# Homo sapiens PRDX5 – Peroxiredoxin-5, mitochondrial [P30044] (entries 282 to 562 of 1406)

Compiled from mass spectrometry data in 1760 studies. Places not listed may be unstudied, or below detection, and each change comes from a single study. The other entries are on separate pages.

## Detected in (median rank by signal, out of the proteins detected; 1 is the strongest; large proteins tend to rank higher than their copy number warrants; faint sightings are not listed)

* trigeminal ganglion  #180 of 2300 (1 study)
* A549 cells  #290 of 6200 (32 studies, middle half 190 to 520)
* type 1 skeletal muscle fibers  #160 of 1900 (1 study)
* PSN1 cells  #350 of 8900 (1 study)
* HD-MB03 cells  #250 of 4300 (2 studies, 220 to 280)
* AC16 cells  #300 of 6500 (2 studies, 200 to 400)
* pancreatic tumor  #270 of 5100 (4 studies, 230 to 320)
* VL-17A cells  #300 of 6100 (1 study)
* anus  #190 of 2600 (1 study)
* Mast97 cells  #360 of 8700 (1 study)
* iPSC-derived endothelial cells  #310 of 6700 (1 study)
* colon cancer cells  #300 of 6100 (1 study)
* craniopharyngioma  #230 of 3600 (1 study)
* JSQ-3 cells  #220 of 3300 (1 study)
* SaOS-2 cells  #280 of 5400 (2 studies, 88 to 470)
* BxPC-3 cells  #220 of 3300 (3 studies, 220 to 300)
* A549-ACE2 cells (Homo sapiens with Severe acute respiratory syndrome-related coronavirus)  #290 of 5700 (1 study)
* OCI cells  #210 of 2900 (1 study)
* T47D cells  #250 of 4300 (8 studies, middle half 95 to 400)
* right atrium  #280 of 5200 (2 studies, 140 to 420)
* blood platelets  #200 of 2600 (4 studies, 190 to 700)
* articular chondrocytes  #250 of 4000 (2 studies, 160 to 330)
* seminal plasma  #110 of 780 (1 study)
* bone marrow leukemic blasts  #180 of 2200 (1 study)
* glioblastoma  #230 of 3400 (8 studies, middle half 120 to 320)
* platelets  #220 of 3100 (7 studies, 180 to 550)
* oral squamous cell carcinoma  #270 of 4600 (1 study)
* PeTa cells  #240 of 3700 (1 study)
* monocytes  #210 of 2900 (4 studies, 200 to 470)
* skin fibroblasts  #250 of 4100 (8 studies, middle half 200 to 290)
* pelvis bone marrow  #300 of 5500 (1 study)
* patient-derived tumoroids  #330 of 6600 (1 study)
* EA.hy926 cells  #360 of 7900 (2 studies, 210 to 500)
* metastatic pancreatic ductal adenocarcinoma tumor  #340 of 7000 (1 study)
* maternal-fetal contact region  #140 of 1200 (1 study)
* cerebellar cortex  #140 of 1100 (2 studies, 57 to 220)
* ME-1 cells  #310 of 5800 (1 study)
* HepAD38 cells  #270 of 4400 (1 study)
* glomeruli  #250 of 3800 (2 studies, 140 to 360)
* patient-derived glioblastoma cells  #260 of 4100 (1 study)
* duodenum  #150 of 1300 (2 studies, 130 to 170)
* myocardium  #220 of 2800 (1 study)
* trophoblast stem cells  #290 of 5200 (2 studies, 190 to 400)
* memory T cells  #300 of 5500 (1 study)
* HPAC cells  #200 of 2400 (3 studies, 79 to 290)
* prostate  #210 of 2500 (4 studies, 53 to 380)
* CD8+ CAR-T cells  #330 of 6400 (1 study)
* lymphoma cell lines  #390 of 9100 (1 study)
* OSU-CLL cells  #120 of 840 (1 study)
* liver  #280 of 4700 (21 studies, middle half 220 to 400)
* HUVEC  #330 of 6300 (6 studies, 180 to 480)
* hepatocyte spheroids  #230 of 3200 (3 studies, 210 to 410)
* type 2 skeletal muscle fibers  #180 of 1900 (1 study)
* MAST109 cells  #390 of 8700 (1 study)
* naive B cells  #240 of 3300 (2 studies, 140 to 340)
* Jurkat cells  #290 of 5000 (18 studies, middle half 170 to 500)
* white blood cells  #190 of 2100 (2 studies, 31 to 350)
* HBEC3-KT cells  #290 of 4600 (1 study)
* monocyte-derived mature dendritic cells (Homo sapiens with Human alphaherpesvirus 2)  #260 of 3900 (1 study)
* pheochromocytoma cells  #250 of 3600 (1 study)
* peripheral blood leukocytes  #270 of 4100 (1 study)
* ovary  #250 of 3600 (2 studies, 230 to 280)
* C3A cells  #250 of 3400 (1 study)
* LS180 cells  #440 of 11000 (1 study)
* T24 cells  #280 of 4400 (4 studies, 210 to 850)
* buccal epithelial cells  #90 of 440 (1 study)
* H4 neuroglioma cells  #250 of 3500 (1 study)
* 1321N1 cells  #440 of 11000 (1 study)
* pancreatic duct-like organoids  #310 of 5200 (2 studies, 290 to 330)
* SK-N-SH cells  #250 of 3300 (1 study)
* HaCaT cells (Homo sapiens with Human alphaherpesvirus 1)  #330 of 5800 (1 study)
* PANC-1 and stellate cell co-culture  #200 of 2200 (1 study)
* leukocytes  #130 of 880 (1 study)
* WM239A cells  #370 of 7200 (1 study)
* KYSE-270 cells  #390 of 8300 (1 study)
* N/TERT keratinocytes  #300 of 4700 (1 study)
* cartilage chondrocytes  #240 of 3100 (1 study)
* BJ-5ta cells  #350 of 6400 (1 study)
* gastric cancer cell lines  #380 of 7500 (1 study)
* ReN-derived astrocytes  #210 of 2300 (1 study)
* trophectoderm-like cells  #410 of 8600 (1 study)
* thymus  #240 of 3100 (1 study)
* SK-N-BE(2) cells  #350 of 6600 (2 studies, 220 to 490)
* Ramos cells  #290 of 4500 (5 studies, 270 to 420)
* HEK293A cells  #290 of 4400 (1 study)
* Huh1 cells  #340 of 5900 (2 studies, 180 to 490)
* ileal surface epithelium  #140 of 1100 (1 study)
* ARPE-19 cells  #360 of 6600 (2 studies, 78 to 640)
* NCI-H23 cells  #330 of 5400 (2 studies, 310 to 350)
* iPSC-derived neural stem cells (Homo sapiens with Zika virus)  #170 of 1500 (1 study)
* KKU-100 cells  #50 of 130 (1 study)
* heart  #220 of 2400 (6 studies, 95 to 320)
* ovarian carcinoma  #300 of 4400 (1 study)
* embryo  #150 of 1200 (1 study)
* MCF7 cells  #290 of 4100 (38 studies, middle half 240 to 430)
* synovial membrane  #370 of 7000 (1 study)
* vertebra bone marrow  #330 of 5400 (1 study)
* bone marrow mesenchymal progenitor cells  #260 of 3500 (1 study)
* microglia  #380 of 7200 (1 study)
* breast tumor  #270 of 3700 (8 studies, middle half 210 to 300)
* sputum  #140 of 960 (5 studies, 110 to 170)
* HFF-1 cells  #310 of 4700 (4 studies, 190 to 450)
* nasal secretions  #170 of 1400 (1 study)
* monocyte-derived mature dendritic cells (Homo sapiens with Human alphaherpesvirus 1)  #290 of 3900 (1 study)
* SK-N-SH cells (Homo sapiens with West Nile virus)  #260 of 3200 (1 study)
* skeletal muscle myotubes  #270 of 3400 (2 studies, 85 to 450)
* iPSC-derived cardiac cells  #380 of 6800 (1 study)
* mature monocyte-derived dendritic cells  #280 of 3800 (1 study)
* urinary bladder  #250 of 3100 (2 studies, 240 to 270)
* gastric tumor tissue  #180 of 1500 (1 study)
* prefrontal cortex  #190 of 1600 (3 studies, 120 to 440)
* NB1 cells  #420 of 8300 (2 studies, 160 to 680)
* mesenchymal stem cells  #320 of 4800 (4 studies, 230 to 1800)
* BT12 cells  #220 of 2400 (1 study)
* SNU-475 cells  #150 of 1000 (1 study)
* SK-N-SH cells (Homo sapiens with Japanese encephalitis virus)  #260 of 3200 (1 study)
* cardiac fibroblasts  #270 of 3200 (2 studies, 220 to 320)
* hepatocytes  #280 of 3500 (7 studies, 170 to 390)
* KMS-34 cells  #320 of 4700 (1 study)
* organotypic epidermis  #390 of 6700 (1 study)
* ChiPS4 cells  #300 of 3900 (1 study)
* BT40 cells  #320 of 4600 (1 study)
* pancreatic ductal adenocarcinoma cells  #180 of 1400 (1 study)
* MDA-MB-468 cells  #360 of 5600 (5 studies, 220 to 700)
* articular cartilage  #300 of 3800 (2 studies, 260 to 330)
* 786-O cells  #190 of 1600 (3 studies, 120 to 620)
* adipocytes  #290 of 3700 (2 studies, 200 to 390)
* hepatic stellate cells  #390 of 6400 (1 study)
* liver perfusate  #63 of 170 (1 study)
* stem cell-derived cardiomyocyte aggregates  #300 of 4000 (1 study)
* CuFi-5 cells  #290 of 3700 (1 study)
* MV4-11 cells  #390 of 6300 (6 studies, 280 to 770)
* BeWo b30 cells  #310 of 4000 (1 study)
* SKM-1 cells  #380 of 6000 (1 study)
* fibroblasts (Homo sapiens with human cytomegalovirus)  #400 of 6600 (1 study)
* subcutaneous adipose tissue  #270 of 3100 (4 studies, 150 to 420)
* Hep3B2.1-7 cells  #400 of 6600 (1 study)
* semen  #170 of 1300 (2 studies, 120 to 230)
* retina  #320 of 4100 (2 studies, 200 to 430)
* fibroblasts  #370 of 5700 (6 studies, 220 to 1100)
* SUIT-2.028 cells  #210 of 1700 (1 study)
* A549 cells (Homo sapiens with Influenza A virus)  #420 of 7100 (4 studies, 120 to 520)
* endometrial stromal cells  #180 of 1300 (1 study)
* QBI-293 cells  #420 of 7000 (1 study)
* JeKo-1 cells  #370 of 5500 (1 study)
* coronary artery endothelial cells  #310 of 3900 (4 studies, 95 to 600)
* mesangial cells  #420 of 6800 (1 study)
* UMRC-2 cells  #250 of 2400 (1 study)
* CD8+ T cell clones  #270 of 2800 (1 study)
* A375 cells  #380 of 5600 (16 studies, middle half 240 to 420)
* imBMEP-A cells  #300 of 3500 (1 study)
* brain microvascular endothelial cells  #350 of 4900 (5 studies, 280 to 400)
* SNU-387 cells  #400 of 6300 (2 studies, 160 to 650)
* Ewing sarcoma xenograft tumors (Homo sapiens with Mus musculus)  #380 of 5600 (1 study)
* Calu-3 cells  #440 of 7400 (2 studies, 210 to 670)
* SD-1 cells  #390 of 5700 (1 study)
* pancreatic neuroendocrine neoplasm  #430 of 7000 (1 study)
* lung microvascular endothelial cells  #350 of 4600 (1 study)
* HFF-1 cells (Homo sapiens with Human betaherpesvirus 5)  #360 of 5100 (1 study)
* neural stem cells  #470 of 8400 (2 studies, 200 to 740)
* fibroblasts (Homo sapiens with Human betaherpesvirus 5)  #430 of 6900 (1 study)
* seminal vesicle  #220 of 1800 (1 study)
* mammary xenograft tumor (Homo sapiens with Mus musculus)  #460 of 8100 (1 study)
* Calu-3 cells (Homo sapiens with Severe acute respiratory syndrome coronavirus 2)  #440 of 7400 (4 studies, 180 to 720)
* QH cells  #310 of 3500 (1 study)
* A549 cells (Homo sapiens with Severe acute respiratory syndrome coronavirus 2)  #330 of 4100 (4 studies, 300 to 390)
* U2OS cells  #360 of 4800 (20 studies, middle half 230 to 490)
* white matter  #230 of 2000 (6 studies, 130 to 380)
* ACH-3P cells  #270 of 2600 (1 study)
* SW620 cells  #370 of 5000 (6 studies, 220 to 920)
* tumor  #410 of 6200 (1 study)
* placenta barrier model  #440 of 7000 (1 study)
* Tig120 fibroblasts  #310 of 3500 (1 study)
* brain organoids (Homo sapiens with Oropouche virus)  #380 of 5200 (1 study)
* CD34+ bone marrow cells  #340 of 4100 (1 study)
* mature monocyte-derived dendritic cells (Homo sapiens with human herpesvirus 2)  #330 of 3800 (1 study)
* dermal lymphatic endothelial cells  #360 of 4600 (1 study)
* PL45 cells  #260 of 2500 (1 study)
* dental pulp stem cells  #350 of 4400 (1 study)
* MCF10A cells  #310 of 3400 (11 studies, middle half 150 to 400)
* mitral valve  #230 of 1900 (2 studies, 200 to 260)
* umbilical vein endothelial cells  #340 of 4100 (6 studies, 140 to 710)
* HPAF-II cells  #280 of 2700 (3 studies, 210 to 300)
* HEK293 Flp-In cells  #500 of 8400 (1 study)
* NB4 cells  #380 of 4900 (2 studies, 86 to 670)
* OVCAR-8 cells  #420 of 6000 (3 studies, 260 to 440)
* H4 cells  #390 of 5100 (1 study)
* Huh7 xenograft tumor (Homo sapiens with Mus musculus)  #360 of 4400 (1 study)
* CFPAC-1 cells  #260 of 2200 (2 studies, 200 to 310)
* meninges  #290 of 2800 (2 studies, 130 to 440)
* bone marrow plasma cells  #390 of 4900 (2 studies, 330 to 440)
* SKOV3-IP1 cells  #440 of 6300 (1 study)
* iPSC-derived myoblasts  #420 of 5700 (1 study)
* GP2d cells  #440 of 6200 (1 study)
* mature monocyte-derived dendritic cells (Homo sapiens with human herpesvirus 1)  #340 of 3800 (1 study)
* gastric tumor tissue immune cells  #220 of 1600 (1 study)
* MFM223 and MDA-MB-231 cells  #470 of 6900 (1 study)
* DKFZ-BT66 cells  #420 of 5700 (1 study)
* drain fluid  #220 of 1500 (1 study)
* gingiva  #210 of 1400 (1 study)
* tumor-associated macrophages  #380 of 4700 (2 studies, 240 to 520)
* kidney cortex  #320 of 3100 (3 studies, 120 to 500)
* RD cells  #500 of 7700 (2 studies, 220 to 780)
* iPSC-derived podocytes  #330 of 3400 (1 study)
* Caco-2 cells  #380 of 4500 (7 studies, 130 to 730)
* SK-HEP-1 cells  #340 of 3600 (1 study)
* iPSC-derived neural stem cells  #220 of 1500 (1 study)
* MNT-1 cells  #440 of 5800 (2 studies, 160 to 720)
* T cells  #350 of 3700 (7 studies, 200 to 1900)
* pluripotent stem cell-derived neurons  #370 of 4100 (1 study)
* HT-29 cells  #490 of 7100 (6 studies, 180 to 2600)
* breast  #280 of 2300 (6 studies, 210 to 390)
* liver sinusoidal endothelial cells  #480 of 6800 (1 study)
* RPE1 cells  #320 of 3000 (5 studies, 150 to 450)
* OMM2.3 cells  #340 of 3300 (1 study)
* umbilical cord blood  #280 of 2200 (1 study)
* MOLM-13 cells  #410 of 4800 (4 studies, 170 to 710)
* conventional CD4+ T cells  #320 of 3000 (1 study)
* HEL92.1.7 cells  #460 of 5800 (1 study)
* HFFF-TERT fibroblasts  #490 of 6900 (2 studies, 330 to 660)
* prostate tumor orthograft (Homo sapiens with Mus musculus)  #320 of 3000 (1 study)
* neuroepithelial stem cells  #340 of 3200 (1 study)
* LNCaP AI cells  #490 of 6700 (1 study)
* induced pluripotent stem cells  #500 of 7000 (20 studies, middle half 410 to 710)
* RERF-LC-KJ cells  #340 of 3300 (1 study)
* nasal mucosa  #300 of 2400 (2 studies, 170 to 420)
* Hs68 cells  #200 of 1200 (1 study)
* gingival crevicular fluid  #180 of 880 (1 study)
* 22Rv1 cells  #430 of 5100 (9 studies, middle half 300 to 630)
* NUGC cells  #290 of 2200 (1 study)
* AGS cells  #440 of 5300 (3 studies, 380 to 520)
* DAOY cells  #470 of 5900 (2 studies, 340 to 590)
* uterine fluid  #300 of 2400 (1 study)
* skull bone marrow  #400 of 4300 (1 study)
* SET-2 cells  #470 of 5900 (1 study)
* U251 cells  #450 of 5400 (3 studies, 410 to 500)
* iPSC-derived neural stem cells (Homo sapiens with Dengue virus)  #240 of 1500 (1 study)
* soleus muscle  #420 of 4700 (2 studies, 330 to 510)
* CD3+ T cells  #340 of 3100 (1 study)
* H1944 cells  #320 of 2700 (1 study)
* epiretinal membrane  #210 of 1200 (1 study)
* PLB-985 cells  #480 of 5900 (1 study)
* IMR-90 cells  #540 of 7500 (1 study)
* glioma stem cells  #520 of 7000 (3 studies, 250 to 540)
* dental pulp  #180 of 870 (1 study)
* HFFF-TERT fibroblasts (Homo sapiens with human cytomegalovirus)  #480 of 5800 (1 study)
* mature scar  #240 of 1400 (1 study)
* skeletal muscle  #290 of 2100 (17 studies, middle half 240 to 350)
* THP-1 macrophages  #360 of 3200 (11 studies, middle half 310 to 610)
* skin  #270 of 1900 (16 studies, middle half 170 to 360)
* H1792 cells  #340 of 2900 (1 study)
* bile duct  #330 of 2800 (2 studies, 250 to 420)
* bronchoalveolar lavage fluid (Homo sapiens with Severe acute respiratory syndrome coronavirus 2)  #170 of 720 (1 study)
* infrarenal aorta  #310 of 2300 (1 study)
* skin mast cells  #340 of 2900 (1 study)
* placental villi (Homo sapiens with Zika virus)  #360 of 3200 (1 study)
* skeletal muscle organoids  #190 of 920 (1 study)
* myospheres  #320 of 2500 (1 study)
* HCT116 cells  #450 of 5100 (34 studies, middle half 260 to 690)
* PC-3 and PC-3M cells  #330 of 2600 (1 study)
* Ewing sarcoma cells  #550 of 7300 (1 study)
* HL-60 cells  #430 of 4600 (6 studies, 170 to 2300)
* pancreatic tumor stroma  #280 of 1900 (1 study)
* CD4+ CAR-T cells  #460 of 5100 (1 study)
* cerebellar white matter  #190 of 890 (1 study)
* SNU-C5 cells (Homo sapiens with Escherichia coli)  #620 of 9100 (1 study)
* MelJuSo cells  #460 of 5000 (2 studies, 430 to 490)
* pericytes (Homo sapiens with Severe acute respiratory syndrome coronavirus 2)  #520 of 6500 (1 study)
* coronary artery  #190 of 880 (1 study)
* trophectoderm stem cells  #360 of 3000 (1 study)
* bone marrow mesenchymal stem cells  #410 of 4000 (3 studies, 84 to 2000)
* RPTEC/TERT1 cells  #380 of 3300 (2 studies, 340 to 410)
* CD4+CCR6+ T cells  #460 of 5000 (1 study)
* iris  #350 of 2800 (1 study)
* H226 cells  #370 of 3100 (1 study)
* SNU-C5 cells  #590 of 8000 (1 study)
* HFFF-TERT fibroblasts (Homo sapiens with Vaccinia virus)  #560 of 6900 (2 studies, 400 to 710)
* iPSC-derived cortical neurons  #500 of 5500 (2 studies, 240 to 750)
* HFF-1 cells (Homo sapiens with Monkeypox virus)  #370 of 3000 (1 study)
* BJ fibroblasts  #340 of 2500 (1 study)
* prostate tumor xenograft  #260 of 1500 (1 study)